**Pseudomonas putida rppH (RNA pyrophosphohydrolase)**

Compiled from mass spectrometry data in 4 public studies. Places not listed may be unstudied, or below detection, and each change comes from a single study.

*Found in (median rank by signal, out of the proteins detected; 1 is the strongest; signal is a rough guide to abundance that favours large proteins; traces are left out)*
cultured cells	no. 1900 of 2800 (2 studies, 1300 to 2500)

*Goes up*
Pseudomonas putida KT2440 cells in early exponential growth; 0.2 mM NaF vs no NaF in crcB deletion: 2.5x (n=3)

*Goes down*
Pseudomonas putida KT2440 CRISPRi strains engineered for isoprenol production; CRISPRi PP_0812+PP_0813+PP_4189 vs control strain: quantified only in control (n=3)